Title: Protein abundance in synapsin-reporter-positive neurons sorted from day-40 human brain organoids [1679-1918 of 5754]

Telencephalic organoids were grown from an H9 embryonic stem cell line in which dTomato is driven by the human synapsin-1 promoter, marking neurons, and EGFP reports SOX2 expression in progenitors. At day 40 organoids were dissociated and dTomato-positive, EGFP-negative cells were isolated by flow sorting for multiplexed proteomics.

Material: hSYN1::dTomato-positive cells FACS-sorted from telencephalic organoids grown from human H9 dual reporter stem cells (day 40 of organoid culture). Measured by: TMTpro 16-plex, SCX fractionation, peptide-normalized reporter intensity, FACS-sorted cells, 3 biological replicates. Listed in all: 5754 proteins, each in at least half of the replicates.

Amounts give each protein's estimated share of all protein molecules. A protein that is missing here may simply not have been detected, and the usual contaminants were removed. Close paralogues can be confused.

Rank	Gene	Protein id	Protein	Abundance (%)
1679	PURB	Q96QR8	Transcriptional regulator protein Pur-beta	0.014
1680	PPP4R2	Q9NY27	Serine/threonine-protein phosphatase 4 regulatory subunit 2	0.014
1681	PGAP1	Q75T13	GPI inositol-deacylase	0.014
1682	SUDS3	Q9H7L9	Sin3 histone deacetylase corepressor complex component SDS3	0.014
1683	TDG	Q13569	G/T mismatch-specific thymine DNA glycosylase	0.014
1684	ALDH18A1	P54886	Delta-1-pyrroline-5-carboxylate synthase	0.014
1685	ASDURF	L0R819	ASNSD1 upstream open reading frame protein	0.014
1686	LYAR	Q9NX58	Cell growth-regulating nucleolar protein	0.014
1687	CTNND1	O60716	Catenin delta-1	0.014
1688	CNRIP1	Q96F85	CB1 cannabinoid receptor-interacting protein 1	0.014
1689	MRPS11	P82912	Small ribosomal subunit protein uS11m	0.014
1690	RAD21	O60216	Double-strand-break repair protein rad21 homolog	0.014
1691	SMARCAD1	Q9H4L7	SWI/SNF-related matrix-associated actin-dependent regulator of chromatin subfamily A containing DEAD/H box 1	0.014
1692	MCM2	P49736	DNA replication licensing factor MCM2	0.014
1693	CAMLG	P49069	Guided entry of tail-anchored proteins factor CAMLG	0.014
1694	ANKMY2	Q8IV38	Ankyrin repeat and MYND domain-containing protein 2	0.014
1695	MVK	Q03426	Mevalonate kinase	0.014
1696	MSH6	P52701	DNA mismatch repair protein Msh6	0.014
1697	TMED8	Q6PL24	Protein TMED8	0.014
1698	IPO7	O95373	Importin-7	0.014
1699	HYPK	Q9NX55	Huntingtin-interacting protein K	0.014
1700	SEH1L	Q96EE3	Nucleoporin SEH1	0.014
1701	NTPCR	Q9BSD7	Cancer-related nucleoside-triphosphatase	0.014
1702	EMC2	Q15006	ER membrane protein complex subunit 2	0.014
1703	SGTB	Q96EQ0	Small glutamine-rich tetratricopeptide repeat-containing protein beta	0.014
1704	RABIF	P47224	Guanine nucleotide exchange factor MSS4	0.014
1705	DDA1	Q9BW61	DET1- and DDB1-associated protein 1	0.014
1706	DDX18	Q9NVP1	ATP-dependent RNA helicase DDX18	0.014
1707	CLIP2	Q9UDT6	CAP-Gly domain-containing linker protein 2	0.014
1708	NDUFS7	O75251	NADH dehydrogenase [ubiquinone] iron-sulfur protein 7, mitochondrial	0.014
1709	SIN3A	Q96ST3	Paired amphipathic helix protein Sin3a	0.014
1710	RBBP5	Q15291	Retinoblastoma-binding protein 5	0.014
1711	NIF3L1	Q9GZT8	NIF3-like protein 1	0.014
1712	HSD17B12	Q53GQ0	Very-long-chain 3-oxoacyl-CoA reductase	0.014
1713	TMEM33	P57088	Transmembrane protein 33	0.014
1714	GMPPB	Q9Y5P6	Mannose-1-phosphate guanylyltransferase catalytic subunit beta	0.014
1715	ALDH1B1	P30837	Aldehyde dehydrogenase X, mitochondrial	0.014
1716	ARRB1	P49407	Beta-arrestin-1	0.014
1717	PHIP	Q8WWQ0	PH-interacting protein	0.014
1718	CTSA	P10619	Lysosomal protective protein	0.014
1719	SC5D	O75845	Lathosterol oxidase	0.014
1720	CWC27	Q6UX04	Spliceosome-associated protein CWC27 homolog	0.014
1721	LRRC40	Q9H9A6	Leucine-rich repeat-containing protein 40	0.014
1722	GPD1L	Q8N335	Glycerol-3-phosphate dehydrogenase 1-like protein	0.014
1723	SNAP29	O95721	Synaptosomal-associated protein 29	0.014
1724	RAB5B	P61020	Ras-related protein Rab-5B	0.014
1725	ASPH	Q12797	Aspartyl/asparaginyl beta-hydroxylase	0.014
1726	SMCHD1	A6NHR9	Structural maintenance of chromosomes flexible hinge domain-containing protein 1	0.014
1727	TAGLN2	P37802	Transgelin-2	0.014
1728	CLINT1	Q14677	Clathrin interactor 1	0.014
1729	PRP4K	Q13523	Serine/threonine-protein kinase PRP4 homolog	0.014
1730	LYRM7	Q5U5X0	Complex III assembly factor LYRM7	0.014
1731	SNF8	Q96H20	Vacuolar-sorting protein SNF8	0.014
1732	DBR1	Q9UK59	Lariat debranching enzyme	0.014
1733	TRAPPC6B	Q86SZ2	Trafficking protein particle complex subunit 6B	0.014
1734	NFU1	Q9UMS0	NFU1 iron-sulfur cluster scaffold homolog, mitochondrial	0.014
1735	EVL	Q9UI08	Ena/VASP-like protein	0.014
1736	HAT1	O14929	Histone acetyltransferase type B catalytic subunit	0.014
1737	HIBCH	Q6NVY1	3-hydroxyisobutyryl-CoA hydrolase, mitochondrial	0.014
1738	MRPS30	Q9NP92	Large ribosomal subunit protein mL65	0.014
1739	ATCAY	Q86WG3	Caytaxin	0.014
1740	ARHGAP35	Q9NRY4	Rho GTPase-activating protein 35	0.014
1741	MAGED2	Q9UNF1	Melanoma-associated antigen D2	0.014
1742	SEPTIN6	Q14141	Septin-6	0.014
1743	LAMB1	P07942	Laminin subunit beta-1	0.014
1744	MRPS7	Q9Y2R9	Small ribosomal subunit protein uS7m	0.014
1745	CPT2	P23786	Carnitine O-palmitoyltransferase 2, mitochondrial	0.014
1746	IARS2	Q9NSE4	Isoleucine--tRNA ligase, mitochondrial	0.014
1747	BLVRB	P30043	Flavin reductase (NADPH)	0.014
1748	UFL1	O94874	E3 UFM1-protein ligase 1	0.014
1749	DHCR7	Q9UBM7	7-dehydrocholesterol reductase	0.014
1750	CISD2	Q8N5K1	CDGSH iron-sulfur domain-containing protein 2	0.014
1751	STOML2	Q9UJZ1	Stomatin-like protein 2, mitochondrial	0.014
1752	ARMT1	Q9H993	Damage-control phosphatase ARMT1	0.014
1753	LARP7	Q4G0J3	La-related protein 7	0.014
1754	ASNS	P08243	Asparagine synthetase [glutamine-hydrolyzing]	0.014
1755	APIP	Q96GX9	Methylthioribulose-1-phosphate dehydratase	0.014
1756	FIS1	Q9Y3D6	Mitochondrial fission 1 protein	0.014
1757	TRMT112	Q9UI30	Multifunctional methyltransferase subunit TRM112-like protein	0.014
1758	GNL1	P36915	Guanine nucleotide-binding protein-like 1	0.013
1759	RAB2B	Q8WUD1	Ras-related protein Rab-2B	0.013
1760	NUP153	P49790	Nuclear pore complex protein Nup153	0.013
1761	WRNIP1	Q96S55	ATPase WRNIP1	0.013
1762	CYHR1	Q6ZMK1	Cysteine and histidine-rich protein 1	0.013
1763	LGALSL	Q3ZCW2	Galectin-related protein	0.013
1764	PPP1R10	Q96QC0	Serine/threonine-protein phosphatase 1 regulatory subunit 10	0.013
1765	SGPL1	O95470	Sphingosine-1-phosphate lyase 1	0.013
1766	RAB6A	P20340	Ras-related protein Rab-6A	0.013
1767	SEC23A	Q15436	Protein transport protein Sec23A	0.013
1768	RABAC1	Q9UI14	Prenylated Rab acceptor protein 1	0.013
1769	EXOSC5	Q9NQT4	Exosome complex component RRP46	0.013
1770	NRBP1	Q9UHY1	Nuclear receptor-binding protein	0.013
1771	NT5C	Q8TCD5	5'(3')-deoxyribonucleotidase, cytosolic type	0.013
1772	YIF1B	Q5BJH7	Protein YIF1B	0.013
1773	TSC22D1	Q15714	TSC22 domain family protein 1	0.013
1774	DHRS7	Q9Y394	Dehydrogenase/reductase SDR family member 7	0.013
1775	THOC2	Q8NI27	THO complex subunit 2	0.013
1776	GLB1	P16278	Beta-galactosidase	0.013
1777	ING4	Q9UNL4	Inhibitor of growth protein 4	0.013
1778	SENP3	Q9H4L4	Sentrin-specific protease 3	0.013
1779	MAP2K4	P45985	Dual specificity mitogen-activated protein kinase kinase 4	0.013
1780	NCK2	O43639	Cytoplasmic protein NCK2	0.013
1781	QRICH1	Q2TAL8	Transcriptional regulator QRICH1	0.013
1782	GABPA	Q06546	GA-binding protein alpha chain	0.013
1783	FUCA1	P04066	Tissue alpha-L-fucosidase	0.013
1784	WDR47	O94967	WD repeat-containing protein 47	0.013
1785	RAD50	Q92878	DNA repair protein RAD50	0.013
1786	TRMT61A	Q96FX7	tRNA (adenine(58)-N(1))-methyltransferase catalytic subunit TRMT61A	0.013
1787	GOLGA2	Q08379	Golgin subfamily A member 2	0.013
1788	AP2A2	O94973	AP-2 complex subunit alpha-2	0.013
1789	XPA	P23025	DNA repair protein complementing XP-A cells	0.013
1790	RABGAP1	Q9Y3P9	Rab GTPase-activating protein 1	0.013
1791	NUP88	Q99567	Nuclear pore complex protein Nup88	0.013
1792	RRP1B	Q14684	Ribosomal RNA processing protein 1 homolog B	0.013
1793	THEM6	Q8WUY1	Protein THEM6	0.013
1794	TPP2	P29144	Tripeptidyl-peptidase 2	0.013
1795	SCFD1	Q8WVM8	Sec1 family domain-containing protein 1	0.013
1796	DHX30	Q7L2E3	ATP-dependent RNA helicase DHX30	0.013
1797	MCM6	Q14566	DNA replication licensing factor MCM6	0.013
1798	CTNNB1	P35222	Catenin beta-1	0.013
1799	SLC39A7	Q92504	Zinc transporter SLC39A7	0.013
1800	NKIRAS2	Q9NYR9	NF-kappa-B inhibitor-interacting Ras-like protein 2	0.013
1801	UTP11	Q9Y3A2	Probable U3 small nucleolar RNA-associated protein 11	0.013
1802	MT-CO2	P00403	Cytochrome c oxidase subunit 2	0.013
1803	CHD3	Q12873	Chromodomain-helicase-DNA-binding protein 3	0.013
1804	DR1	Q01658	Protein Dr1	0.013
1805	NDUFS8	O00217	NADH dehydrogenase [ubiquinone] iron-sulfur protein 8, mitochondrial	0.013
1806	VPS26A	O75436	Vacuolar protein sorting-associated protein 26A	0.013
1807	OXA1L	Q15070	Mitochondrial inner membrane protein OXA1L	0.013
1808	BRIX1	Q8TDN6	Ribosome biogenesis protein BRX1 homolog	0.013
1809	NPLOC4	Q8TAT6	Nuclear protein localization protein 4 homolog	0.013
1810	MORC2	Q9Y6X9	ATPase MORC2	0.013
1811	ARFGAP2	Q8N6H7	ADP-ribosylation factor GTPase-activating protein 2	0.013
1812	FSD1	Q9BTV5	Fibronectin type III and SPRY domain-containing protein 1	0.013
1813	DCAKD	Q8WVC6	Dephospho-CoA kinase domain-containing protein	0.013
1814	SSR1	P43307	Translocon-associated protein subunit alpha	0.013
1815	ARIH1	Q9Y4X5	E3 ubiquitin-protein ligase ARIH1	0.013
1816	XPO7	Q9UIA9	Exportin-7	0.013
1817	ARPIN	Q7Z6K5	Arpin	0.013
1818	PDXP	Q96GD0	Chronophin	0.013
1819	MRPL47	Q9HD33	Large ribosomal subunit protein uL29m	0.013
1820	POLR2C	P19387	DNA-directed RNA polymerase II subunit RPB3	0.013
1821	PTS	Q03393	6-pyruvoyl tetrahydrobiopterin synthase	0.013
1822	SACM1L	Q9NTJ5	Phosphatidylinositol-3-phosphatase SAC1	0.013
1823	GM2A	P17900	Ganglioside GM2 activator	0.013
1824	PSMF1	Q92530	Proteasome inhibitor PI31 subunit	0.013
1825	ATRX	P46100	Transcriptional regulator ATRX	0.013
1826	ARMC1	Q9NVT9	Armadillo repeat-containing protein 1	0.013
1827	EXOC7	Q9UPT5	Exocyst complex component 7	0.013
1828	UBL4A	P11441	Ubiquitin-like protein 4A	0.013
1829	RNF20	Q5VTR2	E3 ubiquitin-protein ligase BRE1A	0.013
1830	MAP4K4	O95819	Mitogen-activated protein kinase kinase kinase kinase 4	0.013
1831	ACTR10	Q9NZ32	Actin-related protein 10	0.013
1832	LPCAT1	Q8NF37	Lysophosphatidylcholine acyltransferase 1	0.013
1833	ZC3H11A	O75152	Zinc finger CCCH domain-containing protein 11A	0.013
1834	NIFK	Q9BYG3	MKI67 FHA domain-interacting nucleolar phosphoprotein	0.013
1835	PPA2	Q9H2U2	Inorganic pyrophosphatase 2, mitochondrial	0.013
1836	SP3	Q02447	Transcription factor Sp3	0.013
1837	FUBP3	Q96I24	Far upstream element-binding protein 3	0.013
1838	CAPN1	P07384	Calpain-1 catalytic subunit	0.013
1839	OSBPL8	Q9BZF1	Oxysterol-binding protein-related protein 8	0.013
1840	RPE	Q96AT9	Ribulose-phosphate 3-epimerase	0.013
1841	LRCH2	Q5VUJ6	Leucine-rich repeat and calponin homology domain-containing protein 2	0.013
1842	OPTN	Q96CV9	Optineurin	0.013
1843	LARP1	Q6PKG0	La-related protein 1	0.013
1844	PPCS	Q9HAB8	Phosphopantothenate--cysteine ligase	0.013
1845	UBE2G2	P60604	Ubiquitin-conjugating enzyme E2 G2	0.013
1846	TMX4	Q9H1E5	Thioredoxin-related transmembrane protein 4	0.013
1847	MIX23	Q4VC31	Protein MIX23	0.013
1848	MTAP	Q13126	S-methyl-5'-thioadenosine phosphorylase	0.013
1849	DLAT	P10515	Dihydrolipoyllysine-residue acetyltransferase component of pyruvate dehydrogenase complex, mitochondrial	0.013
1850	AP2A1	O95782	AP-2 complex subunit alpha-1	0.013
1851	METAP2	P50579	Methionine aminopeptidase 2	0.013
1852	TOMM5	Q8N4H5	Mitochondrial import receptor subunit TOM5 homolog	0.013
1853	GNG12	Q9UBI6	Guanine nucleotide-binding protein G(I)/G(S)/G(O) subunit gamma-12	0.013
1854	EXOC1	Q9NV70	Exocyst complex component 1	0.013
1855	EXOSC9	Q06265	Exosome complex component RRP45	0.013
1856	COPG2	Q9UBF2	Coatomer subunit gamma-2	0.013
1857	MRPL15	Q9P015	Large ribosomal subunit protein uL15m	0.013
1858	SAMHD1	Q9Y3Z3	Deoxynucleoside triphosphate triphosphohydrolase SAMHD1	0.013
1859	AGPAT1	Q99943	1-acyl-sn-glycerol-3-phosphate acyltransferase alpha	0.013
1860	NDRG1	Q92597	Protein NDRG1	0.013
1861	GAA	P10253	Lysosomal alpha-glucosidase	0.013
1862	AKAP8	O43823	A-kinase anchor protein 8	0.013
1863	CCDC134	Q9H6E4	Coiled-coil domain-containing protein 134	0.013
1864	RER1	O15258	Protein RER1	0.013
1865	PDXK	O00764	Pyridoxal kinase	0.013
1866	LHX2	P50458	LIM/homeobox protein Lhx2	0.013
1867	DIS3	Q9Y2L1	Exosome complex exonuclease RRP44	0.013
1868	ECI1	P42126	Enoyl-CoA delta isomerase 1, mitochondrial	0.013
1869	MRPS34	P82930	Small ribosomal subunit protein mS34	0.013
1870	LAMP1	P11279	Lysosome-associated membrane glycoprotein 1	0.013
1871	RAB3D	O95716	Ras-related protein Rab-3D	0.013
1872	P4HA1	P13674	Prolyl 4-hydroxylase subunit alpha-1	0.012
1873	ZCCHC3	Q9NUD5	Zinc finger CCHC domain-containing protein 3	0.012
1874	HCCS	P53701	Holocytochrome c-type synthase	0.012
1875	MRPL50	Q8N5N7	Large ribosomal subunit protein mL50	0.012
1876	C9orf78	Q9NZ63	Splicing factor C9orf78	0.012
1877	COMMD3	Q9UBI1	COMM domain-containing protein 3	0.012
1878	MRPL27	Q9P0M9	Large ribosomal subunit protein bL27m	0.012
1879	NMT1	P30419	Glycylpeptide N-tetradecanoyltransferase 1	0.012
1880	DNAJC11	Q9NVH1	DnaJ homolog subfamily C member 11	0.012
1881	ZNF638	Q14966	Zinc finger protein 638	0.012
1882	TSFM	P43897	Elongation factor Ts, mitochondrial	0.012
1883	RMDN1	Q96DB5	Regulator of microtubule dynamics protein 1	0.012
1884	NUP155	O75694	Nuclear pore complex protein Nup155	0.012
1885	AFDN	P55196	Afadin	0.012
1886	UBA5	Q9GZZ9	Ubiquitin-like modifier-activating enzyme 5	0.012
1887	GOSR2	O14653	Golgi SNAP receptor complex member 2	0.012
1888	MAP2K1	Q02750	Dual specificity mitogen-activated protein kinase kinase 1	0.012
1889	MED28	Q9H204	Mediator of RNA polymerase II transcription subunit 28	0.012
1890	FBLL1	A6NHQ2	RNA 2'-O-methyltransferase FBLL1	0.012
1891	NDUFA13	Q9P0J0	NADH dehydrogenase [ubiquinone] 1 alpha subcomplex subunit 13	0.012
1892	RAB8A	P61006	Ras-related protein Rab-8A	0.012
1893	UMPS	P11172	Uridine 5'-monophosphate synthase	0.012
1894	MDP1	Q86V88	Magnesium-dependent phosphatase 1	0.012
1895	TEX10	Q9NXF1	Testis-expressed protein 10	0.012
1896	TOLLIP	Q9H0E2	Toll-interacting protein	0.012
1897	CHCHD4	Q8N4Q1	Mitochondrial intermembrane space import and assembly protein 40	0.012
1898	HEXB	P07686	Beta-hexosaminidase subunit beta	0.012
1899	ETHE1	O95571	Persulfide dioxygenase ETHE1, mitochondrial	0.012
1900	EPB41L3	Q9Y2J2	Band 4.1-like protein 3	0.012
1901	CHMP6	Q96FZ7	Charged multivesicular body protein 6	0.012
1902	PCID2	Q5JVF3	PCI domain-containing protein 2	0.012
1903	MCM7	P33993	DNA replication licensing factor MCM7	0.012
1904	VPS45	Q9NRW7	Vacuolar protein sorting-associated protein 45	0.012
1905	UBE3A	Q05086	Ubiquitin-protein ligase E3A	0.012
1906	GNAQ	P50148	Guanine nucleotide-binding protein G(q) subunit alpha	0.012
1907	CTNNA2	P26232	Catenin alpha-2	0.012
1908	NACAD	O15069	NAC-alpha domain-containing protein 1	0.012
1909	ZC3H14	Q6PJT7	Zinc finger CCCH domain-containing protein 14	0.012
1910	CADM4	Q8NFZ8	Cell adhesion molecule 4	0.012
1911	NOSIP	Q9Y314	Nitric oxide synthase-interacting protein	0.012
1912	TMEM30A	Q9NV96	Cell cycle control protein 50A	0.012
1913	HUWE1	Q7Z6Z7	E3 ubiquitin-protein ligase HUWE1	0.012
1914	PNISR	Q8TF01	Arginine/serine-rich protein PNISR	0.012
1915	CAB39L	Q9H9S4	Calcium-binding protein 39-like	0.012
1916	NHLRC2	Q8NBF2	NHL repeat-containing protein 2	0.012
1917	RFC4	P35249	Replication factor C subunit 4	0.012
1918	EGLN1	Q9GZT9	Egl nine homolog 1	0.012